Polar metabolites in olfactory bulb versus cerebral cortex of aged C57BL/6N mice

Olfactory bulbs and cerebral cortex were dissected from perfused 92-week-old wild-type C57BL/6N mice of both sexes. Polar metabolites were measured by HILIC mass spectrometry in positive mode. The olfactory bulb receives input from olfactory sensory neurons. It is rich in inhibitory GABAergic interneurons and contains a population of dopaminergic periglomerular cells.

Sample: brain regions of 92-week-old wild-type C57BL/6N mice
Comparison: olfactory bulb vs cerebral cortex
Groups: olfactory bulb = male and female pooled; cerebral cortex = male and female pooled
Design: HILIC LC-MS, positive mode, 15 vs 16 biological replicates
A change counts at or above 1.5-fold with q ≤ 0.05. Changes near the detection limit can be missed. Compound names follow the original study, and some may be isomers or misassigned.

Of 211 compounds tested, 22 were higher and 10 lower in “olfactory bulb” than in “cerebral cortex”.

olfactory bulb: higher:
Ala-Gln: 10×, 15/15 agree; Carnosine: 9.9×, 15/15 agree; Hexose phosphate: 4.6×, 15/15 agree; 3-Methoxytyramine: 4.4×, 14/15 agree; GABA: 3.1×, 15/15 agree; gamma-Glutamylleucine: 3.1×, 15/15 agree; Pantothenic acid: 3×, 15/15 agree; TMAO: 2.5×, 13/15 agree; Deoxycytidine: 2.5×, 15/15 agree; Xanthine: 2.4×, 15/15 agree; Putrescine: 2.2×, 15/15 agree; N8-Acetylspermidine: 2.2×, 15/15 agree; N-Acetyllactosamine: 2×, 15/15 agree.
Prolinamide: 1.8×, 15/15 agree; Taurine: 1.8×, 15/15 agree; Ornithine: 1.7×, 15/15 agree; Proline betaine: 1.7×, 14/15 agree; Stachydrine: 1.6×, 15/15 agree; N-Acetylaspartylglutamic acid: 1.6×, 15/15 agree; 5'-Methylthioadenosine: 1.5×, 14/15 agree; S-Adenosylmethionine: 1.5×, 15/15 agree; 3-Methylcytidine: 1.5×, 15/15 agree.

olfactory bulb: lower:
Val-His: 7.1×, 14/15 agree; Thr-Thr: 3.7×, 14/15 agree; Ile-Pro-Arg: 3.6×, 13/15 agree; Thr-Pro-Arg: 2.7×, 13/15 agree; Thr-Gln: 2.4×, 13/15 agree; Ser-Ala: 2.2×, 14/15 agree; gamma-Glutamylglutamine: 2×, 11/15 agree; Glutathione: 2×, 15/15 agree; CDP-ethanolamine: 1.6×, 14/15 agree.
Sphingosine: 1.6×, 14/15 agree.

Carnosine is strongly elevated in the olfactory bulb, matching its known enrichment in olfactory sensory neurons. GABA and the dopamine metabolite 3-methoxytyramine are also higher, consistent with the bulb's abundant GABAergic and dopaminergic interneurons. Several short peptides are lower, but their annotations come from mass alone and are less certain.